## RPL27 – 60S ribosomal protein L27, Chlorocebus sabaeus

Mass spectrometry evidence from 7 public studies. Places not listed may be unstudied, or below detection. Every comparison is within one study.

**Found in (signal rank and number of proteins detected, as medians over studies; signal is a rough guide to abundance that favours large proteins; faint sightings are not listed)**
  Vero E6 cells: no. 270 of 5100 (2 studies, 200 to 340)
  Vero E6 cells (Chlorocebus sabaeus with Severe acute respiratory syndrome coronavirus 2): no. 240 of 2900 (6 studies, 110 to 400)
  COS-7 cells: no. 580 of 7900 (1 study)